# Metalloproteinase inhibitor 3 (TIMP3) in Bos taurus

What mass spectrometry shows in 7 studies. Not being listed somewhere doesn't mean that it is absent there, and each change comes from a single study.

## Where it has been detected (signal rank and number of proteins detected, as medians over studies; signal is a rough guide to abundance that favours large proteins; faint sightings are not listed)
- cottage cheese (microbial community with Bos taurus) [#110 of 700 (1 study)]
- Brie cheese (microbial community with Bos taurus) [#160 of 1400 (1 study)]
- milk [#120 of 400 (3 studies, 50 to 190)]
- milk somatic cells [#310 of 1500 (1 study)]
- sour cream (microbial community with Bos taurus) [#160 of 400 (1 study)]
- milk (Bos mutus with Bos taurus) [#190 of 410 (1 study)]
- yogurt (microbial community with Bos taurus) [#320 of 580 (1 study)]
- myoblasts [#1300 of 4800 (1 study)]
- embryo [#990 of 1700 (1 study)]

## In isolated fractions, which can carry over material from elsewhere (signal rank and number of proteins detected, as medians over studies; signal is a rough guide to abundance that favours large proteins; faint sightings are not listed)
- blood serum, filter-retained particles [#68 of 1100 (1 study)]

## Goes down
- pools of 4 in vivo-developed embryos from Holstein donor cows; blastocyst vs 8-12 cell stage: quantified only in 8-12 cell (n=4)